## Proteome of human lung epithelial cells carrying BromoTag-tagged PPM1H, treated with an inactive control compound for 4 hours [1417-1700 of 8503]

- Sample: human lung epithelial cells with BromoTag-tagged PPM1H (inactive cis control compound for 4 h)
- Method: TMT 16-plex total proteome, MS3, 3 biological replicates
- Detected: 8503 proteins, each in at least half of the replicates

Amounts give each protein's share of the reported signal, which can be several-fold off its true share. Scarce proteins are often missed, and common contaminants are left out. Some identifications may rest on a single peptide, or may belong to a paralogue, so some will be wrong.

- GAR1 H/ACA ribonucleoprotein complex subunit 1: 100 ppm
- CRIP1 Cysteine-rich protein 1: 100 ppm
- ZCCHC3 Zinc finger CCHC domain-containing protein 3: 100 ppm
- DNAJC10 DnaJ homolog subfamily C member 10: 100 ppm
- HIBADH 3-hydroxyisobutyrate dehydrogenase, mitochondrial: 100 ppm
- PGM3 Phosphoacetylglucosamine mutase: 100 ppm
- PMPCB Mitochondrial-processing peptidase subunit beta: 100 ppm
- IDH2 Isocitrate dehydrogenase [NADP], mitochondrial: 100 ppm
- NUCB2 Nucleobindin-2: 100 ppm
- FAM162A Protein FAM162A: 100 ppm
- PLOD2 Procollagen-lysine,2-oxoglutarate 5-dioxygenase 2: 100 ppm
- COPS2 COP9 signalosome complex subunit 2: 100 ppm
- NAA10 N-alpha-acetyltransferase 10: 100 ppm
- NDUFC2 NADH dehydrogenase [ubiquinone] 1 subunit C2: 100 ppm
- ATP5ME ATP synthase F(0) complex subunit e, mitochondrial: 100 ppm
- SORD Sorbitol dehydrogenase: 100 ppm
- SF3B4 Splicing factor 3B subunit 4: 100 ppm
- GCLM Glutamate--cysteine ligase regulatory subunit: 100 ppm
- BAG6 Large proline-rich protein BAG6: 100 ppm
- ABCF1 ATP-binding cassette sub-family F member 1: 100 ppm
- SEC24C Protein transport protein Sec24C: 100 ppm
- ARL2 ADP-ribosylation factor-like protein 2: 100 ppm
- TMEM109 Voltage-gated monoatomic cation channel TMEM109: 100 ppm
- DBNL Drebrin-like protein: 100 ppm
- MRPL43 Large ribosomal subunit protein mL43: 100 ppm
- MRPL15 Large ribosomal subunit protein uL15m: 100 ppm
- FAM120A Constitutive coactivator of PPAR-gamma-like protein 1: 100 ppm
- PARVA Alpha-parvin: 100 ppm
- DHFR Dihydrofolate reductase: 100 ppm
- AP1B1 AP-1 complex subunit beta-1: 100 ppm
- MED6 Mediator of RNA polymerase II transcription subunit 6: 100 ppm
- ANXA6 Annexin A6: 100 ppm
- EIF2B1 Translation initiation factor eIF2B subunit alpha: 99 ppm
- SBDS Ribosome maturation protein SBDS: 99 ppm
- RAD23A UV excision repair protein RAD23 homolog A: 99 ppm
- PPP1R12A Protein phosphatase 1 regulatory subunit 12A: 99 ppm
- NUP62 Nuclear pore glycoprotein p62: 99 ppm
- DNM2 Dynamin-2: 99 ppm
- TRAM1 Translocating chain-associated membrane protein 1: 99 ppm
- AKT2 RAC-beta serine/threonine-protein kinase: 99 ppm
- TIPRL TIP41-like protein: 99 ppm
- NDUFS2 NADH dehydrogenase [ubiquinone] iron-sulfur protein 2, mitochondrial: 99 ppm
- CCNY Cyclin-Y: 99 ppm
- ILK Scaffold protein ILK: 98 ppm
- CD109 CD109 antigen: 98 ppm
- KPNA4 Importin subunit alpha-3: 98 ppm
- RRAS Ras-related protein R-Ras: 98 ppm
- BAZ1B Tyrosine-protein kinase BAZ1B: 98 ppm
- OSBP Oxysterol-binding protein 1: 98 ppm
- ME2 NAD-dependent malic enzyme, mitochondrial: 98 ppm
- CLPTM1 Putative lipid scramblase CLPTM1: 98 ppm
- TBL2 Transducin beta-like protein 2: 98 ppm
- RTN4RL2 Reticulon-4 receptor-like 2: 97 ppm
- MSH6 DNA mismatch repair protein Msh6: 97 ppm
- EML4 Echinoderm microtubule-associated protein-like 4: 97 ppm
- TRNT1 CCA tRNA nucleotidyltransferase 1, mitochondrial: 97 ppm
- RBM12 RNA-binding protein 12: 97 ppm
- PFAS Phosphoribosylformylglycinamidine synthase: 97 ppm
- CYFIP1 Cytoplasmic FMR1-interacting protein 1: 97 ppm
- SRSF11 Serine/arginine-rich splicing factor 11: 97 ppm
- POLR2E DNA-directed RNA polymerases I, II, and III subunit RPABC1: 97 ppm
- MCU Calcium uniporter protein, mitochondrial: 96 ppm
- GRWD1 Glutamate-rich WD repeat-containing protein 1: 96 ppm
- LARP1 La-related protein 1: 96 ppm
- SMC3 Structural maintenance of chromosomes protein 3: 96 ppm
- RANBP2 E3 SUMO-protein ligase RanBP2: 96 ppm
- PTPA Serine/threonine-protein phosphatase 2A activator: 96 ppm
- DHCR7 7-dehydrocholesterol reductase: 96 ppm
- ABCF2 ATP-binding cassette sub-family F member 2: 96 ppm
- SCAMP2 Secretory carrier-associated membrane protein 2: 96 ppm
- GGH Gamma-glutamyl hydrolase: 96 ppm
- NUDT5 ADP-sugar pyrophosphatase: 96 ppm
- CCS Copper chaperone for superoxide dismutase: 96 ppm
- SCFD1 Sec1 family domain-containing protein 1: 96 ppm
- LSM6 U6 snRNA-associated Sm-like protein LSm6: 95 ppm
- CUL3 Cullin-3: 95 ppm
- PVR Poliovirus receptor: 95 ppm
- TSNAX Translin-associated protein X: 95 ppm
- ZBTB8A Zinc finger and BTB domain-containing protein 8A: 95 ppm
- SPCS3 Signal peptidase complex subunit 3: 95 ppm
- PMVK Phosphomevalonate kinase: 95 ppm
- NME3 Nucleoside diphosphate kinase 3: 95 ppm
- NUP93 Nuclear pore complex protein Nup93: 95 ppm
- SRPRB Signal recognition particle receptor subunit beta: 95 ppm
- LIG1 DNA ligase 1: 95 ppm
- PIGK GPI-anchor transamidase: 95 ppm
- EPS8L2 Epidermal growth factor receptor kinase substrate 8-like protein 2: 95 ppm
- CNN3 Calponin-3: 95 ppm
- MRPL18 Large ribosomal subunit protein uL18m: 94 ppm
- NADSYN1 Glutamine-dependent NAD(+) synthetase: 94 ppm
- WASHC5 WASH complex subunit 5: 94 ppm
- COPS5 COP9 signalosome complex subunit 5: 94 ppm
- MRPL39 Large ribosomal subunit protein mL39: 94 ppm
- MRPS26 Small ribosomal subunit protein mS26: 94 ppm
- TNS3 Tensin-3: 94 ppm
- CUTC Copper homeostasis protein cutC homolog: 94 ppm
- MRPS23 Small ribosomal subunit protein mS23: 94 ppm
- GGT1 Glutathione hydrolase 1 proenzyme: 94 ppm
- ESYT2 Extended synaptotagmin-2: 94 ppm
- TMX2 Thioredoxin-related transmembrane protein 2: 94 ppm
- TMA7 Translation machinery-associated protein 7: 94 ppm
- DDX46 Probable ATP-dependent RNA helicase DDX46: 94 ppm
- CD63 CD63 antigen: 93 ppm
- SRSF5 Serine/arginine-rich splicing factor 5: 93 ppm
- LYPLA1 Acyl-protein thioesterase 1: 93 ppm
- GLA Alpha-galactosidase A: 93 ppm
- RDH10 Retinol dehydrogenase 10: 93 ppm
- VASP Vasodilator-stimulated phosphoprotein: 93 ppm
- HMGN2 Non-histone chromosomal protein HMG-17: 93 ppm
- TNPO3 Transportin-3: 93 ppm
- QDPR Dihydropteridine reductase: 93 ppm
- SCD Stearoyl-CoA desaturase: 93 ppm
- KPNA6 Importin subunit alpha-7: 93 ppm
- MGMT Methylated-DNA--protein-cysteine methyltransferase: 93 ppm
- RAB21 Ras-related protein Rab-21: 93 ppm
- THOC3 THO complex subunit 3: 93 ppm
- LPP Lipoma-preferred partner: 93 ppm
- HMGCS1 Hydroxymethylglutaryl-CoA synthase, cytoplasmic: 92 ppm
- DNMT1 DNA (cytosine-5)-methyltransferase 1: 92 ppm
- PITPNB Phosphatidylinositol transfer protein beta isoform: 92 ppm
- CMBL Carboxymethylenebutenolidase homolog: 92 ppm
- CSNK2A2 Casein kinase II subunit alpha': 92 ppm
- MGST3 Glutathione S-transferase 3, mitochondrial: 92 ppm
- CZIB CXXC motif containing zinc binding protein: 92 ppm
- PREP Prolyl endopeptidase: 92 ppm
- GRB2 Growth factor receptor-bound protein 2: 92 ppm
- AIP AH receptor-interacting protein: 92 ppm
- PYGL Glycogen phosphorylase, liver form: 92 ppm
- PFDN4 Prefoldin subunit 4: 92 ppm
- RDH11 Retinol dehydrogenase 11: 91 ppm
- FAM136A Protein FAM136A: 91 ppm
- ATP5MK ATP synthase F(0) complex subunit k, mitochondrial: 91 ppm
- NTS Neurotensin/neuromedin N: 91 ppm
- NRP1 Neuropilin-1: 91 ppm
- YARS2 Tyrosine--tRNA ligase, mitochondrial: 91 ppm
- GLCE D-glucuronyl C5-epimerase: 91 ppm
- KGD4 Alpha-ketoglutarate dehydrogenase component 4: 91 ppm
- NRDC Nardilysin: 91 ppm
- CTBP2 C-terminal-binding protein 2: 91 ppm
- ATP1B3 Sodium/potassium-transporting ATPase subunit beta-3: 91 ppm
- PRPS2 Ribose-phosphate pyrophosphokinase 2: 91 ppm
- PCYOX1 Prenylcysteine oxidase 1: 91 ppm
- NTPCR Cancer-related nucleoside-triphosphatase: 91 ppm
- EIF4G3 Eukaryotic translation initiation factor 4 gamma 3: 91 ppm
- UPF3B Regulator of nonsense transcripts 3B: 91 ppm
- DNAJC7 DnaJ homolog subfamily C member 7: 91 ppm
- SUSD2 Sushi domain-containing protein 2: 90 ppm
- DCTPP1 dCTP pyrophosphatase 1: 90 ppm
- ZC3H15 Zinc finger CCCH domain-containing protein 15: 90 ppm
- MRPL44 Large ribosomal subunit protein mL44: 90 ppm
- MSH2 DNA mismatch repair protein Msh2: 90 ppm
- ARL8A ADP-ribosylation factor-like protein 8A: 90 ppm
- FCGBP IgGFc-binding protein: 90 ppm
- HMOX1 Heme oxygenase 1: 90 ppm
- GRSF1 G-rich sequence factor 1: 90 ppm
- GNAI3 Guanine nucleotide-binding protein G(i) subunit alpha-3: 90 ppm
- SNX3 Sorting nexin-3: 90 ppm
- SF3A2 Splicing factor 3A subunit 2: 90 ppm
- PUM3 Pumilio homolog 3: 90 ppm
- NUP133 Nuclear pore complex protein Nup133: 90 ppm
- FAM50A Protein FAM50A: 90 ppm
- CYP4F11 Cytochrome P450 4F11: 90 ppm
- ARF6 ADP-ribosylation factor 6: 89 ppm
- DHRS3 Short-chain dehydrogenase/reductase 3: 89 ppm
- HMGB2 High mobility group protein B2: 89 ppm
- DYNC1LI2 Cytoplasmic dynein 1 light intermediate chain 2: 89 ppm
- DDX42 ATP-dependent RNA helicase DDX42: 89 ppm
- NUP210 Nuclear pore membrane glycoprotein 210: 89 ppm
- SNX12 Sorting nexin-12: 89 ppm
- UFD1 Ubiquitin recognition factor in ER-associated degradation protein 1: 89 ppm
- STUB1 E3 ubiquitin-protein ligase CHIP: 89 ppm
- CHMP2B Charged multivesicular body protein 2b: 89 ppm
- PTCD3 Small ribosomal subunit protein mS39: 89 ppm
- CHD4 Chromodomain-helicase-DNA-binding protein 4: 89 ppm
- GMPR2 GMP reductase 2: 89 ppm
- CNP 2',3'-cyclic-nucleotide 3'-phosphodiesterase: 89 ppm
- BYSL Bystin: 89 ppm
- UNC45A Protein unc-45 homolog A: 89 ppm
- DDX24 ATP-dependent RNA helicase DDX24: 89 ppm
- CDC42BPB Serine/threonine-protein kinase MRCK beta: 89 ppm
- ORC3 Origin recognition complex subunit 3: 89 ppm
- ADI1 Acireductone dioxygenase: 89 ppm
- F11R Junctional adhesion molecule A: 89 ppm
- TRIM16 Tripartite motif-containing protein 16: 88 ppm
- CISD3 CDGSH iron-sulfur domain-containing protein 3, mitochondrial: 88 ppm
- LGALS3BP Galectin-3-binding protein: 88 ppm
- ADK Adenosine kinase: 88 ppm
- GAPVD1 GTPase-activating protein and VPS9 domain-containing protein 1: 88 ppm
- UFM1 Ubiquitin-fold modifier 1: 88 ppm
- RO60 RNA-binding protein RO60: 88 ppm
- FAM98A Protein FAM98A: 88 ppm
- SMARCA1 SWI/SNF-related matrix-associated actin-dependent regulator of chromatin subfamily A member 1: 88 ppm
- SDCBP Syntenin-1: 88 ppm
- RANGAP1 Ran GTPase-activating protein 1: 88 ppm
- TIMM9 Mitochondrial import inner membrane translocase subunit Tim9: 88 ppm
- HINT2 Adenosine 5'-monophosphoramidase HINT2: 88 ppm
- RRP9 U3 small nucleolar RNA-interacting protein 2: 88 ppm
- SLK STE20-like serine/threonine-protein kinase: 87 ppm
- NLN Neurolysin, mitochondrial: 87 ppm
- MRPS2 Small ribosomal subunit protein uS2m: 87 ppm
- LUC7L Putative RNA-binding protein Luc7-like 1: 87 ppm
- PPP2R2A Serine/threonine-protein phosphatase 2A 55 kDa regulatory subunit B alpha isoform: 87 ppm
- DYNLL1 Dynein light chain 1, cytoplasmic: 87 ppm
- PPCS Phosphopantothenate--cysteine ligase: 87 ppm
- NIFK MKI67 FHA domain-interacting nucleolar phosphoprotein: 87 ppm
- PSMD5 26S proteasome non-ATPase regulatory subunit 5: 87 ppm
- SRSF10 Serine/arginine-rich splicing factor 10: 87 ppm
- DYNLL2 Dynein light chain 2, cytoplasmic: 87 ppm
- USP9X Ubiquitin carboxyl-terminal hydrolase 9X: 87 ppm
- MRPS33 Small ribosomal subunit protein mS33: 87 ppm
- BUD31 Protein BUD31 homolog: 87 ppm
- ZNF638 Zinc finger protein 638: 87 ppm
- QNG1 Queuosine 5'-phosphate N-glycosylase/hydrolase: 86 ppm
- MTHFS 5-formyltetrahydrofolate cyclo-ligase: 86 ppm
- FAM3C Protein FAM3C: 86 ppm
- NUP205 Nuclear pore complex protein Nup205: 86 ppm
- PGP Glycerol-3-phosphate phosphatase: 86 ppm
- ISOC1 Isochorismatase domain-containing protein 1: 86 ppm
- ATP5MC2 ATP synthase F(0) complex subunit C2, mitochondrial: 86 ppm
- CPD Carboxypeptidase D: 86 ppm
- PHF5A PHD finger-like domain-containing protein 5A: 86 ppm
- CEBPB CCAAT/enhancer-binding protein beta: 86 ppm
- SERPINB9 Serpin B9: 86 ppm
- POLR2B DNA-directed RNA polymerase II subunit RPB2: 86 ppm
- PPP2R5D Serine/threonine-protein phosphatase 2A 56 kDa regulatory subunit delta isoform: 86 ppm
- BLMH Bleomycin hydrolase: 86 ppm
- HTATSF1 17S U2 SnRNP complex component HTATSF1: 86 ppm
- PEX14 Peroxisomal membrane protein PEX14: 86 ppm
- MRPL40 Large ribosomal subunit protein mL40: 86 ppm
- NOMO3 BOS complex subunit NOMO3: 85 ppm
- NIT1 Deaminated glutathione amidase: 85 ppm
- ATP6V1B2 V-type proton ATPase subunit B, brain isoform: 85 ppm
- CASK Peripheral plasma membrane protein CASK: 85 ppm
- CST1 Cystatin-SN: 85 ppm
- UBQLN2 Ubiquilin-2: 85 ppm
- MYO1E Unconventional myosin-Ie: 85 ppm
- ETNK1 Ethanolamine kinase 1: 85 ppm
- AAGAB Alpha- and gamma-adaptin-binding protein p34: 85 ppm
- VAT1 Synaptic vesicle membrane protein VAT-1 homolog: 85 ppm
- TIAL1 Nucleolysin TIAR: 85 ppm
- NIP7 60S ribosome subunit biogenesis protein NIP7 homolog: 84 ppm
- TOR1AIP1 Torsin-1A-interacting protein 1: 84 ppm
- PSPC1 Paraspeckle component 1: 84 ppm
- NCAPH Condensin complex subunit 2: 84 ppm
- SLC39A14 Metal cation symporter ZIP14: 84 ppm
- RPL26L1 Ribosomal protein uL24-like: 84 ppm
- CLASP1 CLIP-associating protein 1: 84 ppm
- VAMP3 Vesicle-associated membrane protein 3: 84 ppm
- SLC25A22 Mitochondrial glutamate carrier 1: 84 ppm
- CDK4 Cyclin-dependent kinase 4: 84 ppm
- NOC4L Nucleolar complex protein 4 homolog: 84 ppm
- ATP5MJ ATP synthase F(0) complex subunit j, mitochondrial: 84 ppm
- TRAPPC3 Trafficking protein particle complex subunit 3: 83 ppm
- RPA1 Replication protein A 70 kDa DNA-binding subunit: 83 ppm
- COPZ1 Coatomer subunit zeta-1: 83 ppm
- TSPAN10 Tetraspanin-10: 83 ppm
- FDXR NADPH:adrenodoxin oxidoreductase, mitochondrial: 83 ppm
- CERS2 Ceramide synthase 2: 83 ppm
- AURKA Aurora kinase A: 83 ppm
- ACADSB Short/branched chain specific acyl-CoA dehydrogenase, mitochondrial: 83 ppm
- IKBIP Inhibitor of nuclear factor kappa-B kinase-interacting protein: 83 ppm
- ATRX Transcriptional regulator ATRX: 83 ppm
- PSMD9 26S proteasome non-ATPase regulatory subunit 9: 83 ppm
- IGF2BP3 Insulin-like growth factor 2 mRNA-binding protein 3: 83 ppm
- TOP2B DNA topoisomerase 2-beta: 83 ppm
- GFUS GDP-L-fucose synthase: 83 ppm
- DNAJC8 DnaJ homolog subfamily C member 8: 83 ppm
- PIN1 Peptidyl-prolyl cis-trans isomerase NIMA-interacting 1: 83 ppm
- MAPK14 Mitogen-activated protein kinase 14: 83 ppm
- FN3KRP Ketosamine-3-kinase: 83 ppm
- CTSL Procathepsin L: 83 ppm
- AP1M1 AP-1 complex subunit mu-1: 82 ppm
- RAB6A Ras-related protein Rab-6A: 82 ppm
- TJP1 Tight junction protein 1: 82 ppm
- PPP1R7 Protein phosphatase 1 regulatory subunit 7: 82 ppm
- RAP1BL Ras-related protein Rap-1b-like protein: 82 ppm
- RAB14 Ras-related protein Rab-14: 82 ppm
- NHERF2 Na(+)/H(+) exchange regulatory cofactor NHE-RF2: 82 ppm
- NOC2L Nucleolar complex protein 2 homolog: 82 ppm
- POLR2H DNA-directed RNA polymerases I, II, and III subunit RPABC3: 82 ppm
- NUDCD1 NudC domain-containing protein 1: 82 ppm
- ATAD3A ATPase family AAA domain-containing protein 3A: 82 ppm
- PITRM1 Presequence protease, mitochondrial: 82 ppm
- GIPC1 PDZ domain-containing protein GIPC1: 82 ppm